Prpf18, Pre-mRNA-splicing factor 18 in Rattus norvegicus

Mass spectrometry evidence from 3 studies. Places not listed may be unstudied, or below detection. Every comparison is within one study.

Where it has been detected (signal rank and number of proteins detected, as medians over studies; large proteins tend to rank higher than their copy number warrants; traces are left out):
- heart primordium | rank 3700 of 7200 (1 study)
- INS-1E cells | rank 5000 of 10000 (1 study)
- primitive heart tube | rank 4500 of 7100 (1 study)
- neurointermediate lobe of pituitary | rank 4900 of 7800 (1 study)

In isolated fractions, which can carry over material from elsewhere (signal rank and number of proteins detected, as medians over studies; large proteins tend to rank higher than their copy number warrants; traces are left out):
- INS-1E cells, nucleus | rank 2600 of 9300 (1 study)

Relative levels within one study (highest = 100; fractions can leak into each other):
- fractions of INS-1E cells: nucleus 100, whole 32, membranes 30, cytoplasm 25

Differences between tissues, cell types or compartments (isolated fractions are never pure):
- Rattus norvegicus INS-1E cells; cytoplasm vs total lysate: 1.6× lower (n=3)
- Rattus norvegicus INS-1E cells; nucleus vs total lysate: 3× higher (n=3)